dlaT Dihydrolipoyllysine-residue acetyltransferase component of pyruvate dehydrogenase complex, Mycobacterium tuberculosis

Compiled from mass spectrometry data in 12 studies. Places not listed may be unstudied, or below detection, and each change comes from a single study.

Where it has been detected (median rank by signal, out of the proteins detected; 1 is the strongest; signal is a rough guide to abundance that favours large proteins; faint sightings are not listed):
cultured cells; rank 37 of 2000 (11 studies, middle half 30 to 60)

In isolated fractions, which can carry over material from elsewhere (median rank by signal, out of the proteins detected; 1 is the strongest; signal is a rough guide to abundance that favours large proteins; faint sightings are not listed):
cultured cells, culture medium; rank 100 of 760 (2 studies, 84 to 120)

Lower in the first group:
culture filtrate of Mycobacterium tuberculosis clinical isolate S169 cultures | acid stress pH 4.5 vs pH 6.5 | 5.1× (n=3)